**TGGT1_318230 – Phosphoglycerate kinase in Toxoplasma gondii**

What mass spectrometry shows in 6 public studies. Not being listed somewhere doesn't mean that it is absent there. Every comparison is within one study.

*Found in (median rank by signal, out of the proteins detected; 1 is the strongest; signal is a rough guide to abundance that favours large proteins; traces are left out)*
- tachyzoites — no. 34 of 4400 (3 studies, 24 to 49)
- cultured cells — no. 48 of 2600 (1 study)

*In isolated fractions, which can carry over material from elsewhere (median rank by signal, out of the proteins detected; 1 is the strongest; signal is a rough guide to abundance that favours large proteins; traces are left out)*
- tachyzoites, secreted proteins — no. 72 of 610 (1 study)
- tachyzoites, vesicle-depleted supernatant — no. 85 of 510 (1 study)

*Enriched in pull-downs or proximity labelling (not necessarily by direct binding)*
- anti-HA immunoprecipitations from Toxoplasma gondii tachyzoites; SDHB-HA pull-down vs QCR2-HA pull-down: 2.3x (n=4)